## I79_001282 (Obg-like ATPase 1), Cricetulus griseus

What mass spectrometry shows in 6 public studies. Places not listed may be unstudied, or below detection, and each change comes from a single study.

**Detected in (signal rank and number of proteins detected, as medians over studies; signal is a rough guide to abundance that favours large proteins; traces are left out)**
* V79 cells	#530 of 2200 (1 study)
* CHO-K1 cells	#780 of 4400 (3 studies, 710 to 890)
* CHO-K1GS cells	#1600 of 4700 (1 study)

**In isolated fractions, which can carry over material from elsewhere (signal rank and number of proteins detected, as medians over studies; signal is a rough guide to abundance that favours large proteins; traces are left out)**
* CHO cells, culture medium	#330 of 1400 (1 study)
* CHO cells, subcellular fractions pooled	#780 of 4600 (1 study)